**Ms4a6c – Membrane-spanning 4-domains subfamily A member 6C, Mus musculus**

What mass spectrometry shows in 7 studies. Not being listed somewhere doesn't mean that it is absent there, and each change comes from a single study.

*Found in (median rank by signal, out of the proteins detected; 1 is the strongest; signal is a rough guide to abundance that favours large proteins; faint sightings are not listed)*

bone marrow-derived macrophages	no. 3400 of 6400 (2 studies, 2800 to 4000)

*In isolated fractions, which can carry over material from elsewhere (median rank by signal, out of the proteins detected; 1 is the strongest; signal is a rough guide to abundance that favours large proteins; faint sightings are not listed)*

bone marrow, membranes	no. 1500 of 8500 (1 study)

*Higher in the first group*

bone marrow-derived macrophages differentiated in vitro with M-CSF from C57BL/6J mice; LPS (10 ng/ml, 24 h) vs untreated: 8.9× (n=4)
macrophages differentiated in culture from mouse Hoxb8 progenitors with M-CSF; LPS (100 ng/ml, 24 h) vs untrained: quantified only in LPS (n=4)
macrophages differentiated in culture from mouse Hoxb8 progenitors with M-CSF; poly(I:C) (10 µg/ml, 24 h) vs untrained: quantified only in poly(I:C) (n=4)
MutuDC dendritic cell line from mouse; CpG vs mock: quantified only in CpG (n=3)
pancreas of mice; cerulein-induced acute pancreatitis vs sham: quantified only in AP (n=6)
splenic B cells from adult C57BL/6J mice; fluvastatin pre-treatment vs none, both LPS + IL-4 in normal medium: 2.6× (n=4)
splenic B cells from adult C57BL/6J mice; fluvastatin pre-treatment vs none, both LPS + IL-4 in cholesterol-free medium: 2.3× (n=4)